Title: Metabolites in spent medium of axenic Phaeodactylum tricornutum cultures three days after inoculation (HILIC, positive mode)

Phaeodactylum tricornutum is a model marine diatom. Here it was grown without bacteria, and the spent medium was sampled three days after inoculation. Compounds released by algae into the water around them can feed or signal to the bacteria that normally live there. The medium was concentrated by solid-phase extraction on a polymeric resin before hydrophilic-interaction chromatography and mass spectrometry.

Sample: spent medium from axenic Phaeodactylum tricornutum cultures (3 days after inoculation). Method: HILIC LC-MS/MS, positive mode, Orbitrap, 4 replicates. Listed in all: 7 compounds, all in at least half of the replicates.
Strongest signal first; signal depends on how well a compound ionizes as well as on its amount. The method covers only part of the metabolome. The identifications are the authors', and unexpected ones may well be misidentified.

  Adenosine
  Cytosine
  5'-Methylthioadenosine
  Thymine
  5'-Deoxyadenosine or 2'-Deoxyadenosine
  Uracil
  Riboflavin

Nucleosides and nucleobases lead the list, notably adenosine, cytosine and 5'-methylthioadenosine, a by-product of polyamine synthesis that is recycled by the methionine salvage cycle. This is an early, low-density culture, and signal intensities of different compounds are not directly comparable amounts.